# A0A0R0G189 (Cullin family profile domain-containing protein), Glycine max

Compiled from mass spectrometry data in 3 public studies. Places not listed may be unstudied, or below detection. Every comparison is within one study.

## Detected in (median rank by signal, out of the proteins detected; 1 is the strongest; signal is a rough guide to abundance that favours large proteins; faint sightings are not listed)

- alternative protein food [rank 1400 of 4300 (1 study)]
- seed [rank 1300 of 3500 (1 study)]
- leaf [rank 2100 of 7200 (1 study)]